**SSHG_03680 (Monooxygenase) in Streptomyces albus [D6B0P5]**

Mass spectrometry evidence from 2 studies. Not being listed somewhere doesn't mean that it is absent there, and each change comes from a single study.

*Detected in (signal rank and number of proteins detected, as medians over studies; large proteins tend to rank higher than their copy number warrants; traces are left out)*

- cultured cells  no. 1100 of 2200 (1 study)

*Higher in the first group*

- Streptomyces albus cultures grown in test tubes for 1 day | 1 copy of CYP119 vs control strain without CYP119 | 1.7-fold (n=6)
- Streptomyces albus cultures grown in test tubes for 1 day | 3 copies of CYP119 vs control strain without CYP119 | 1.5-fold (n=6)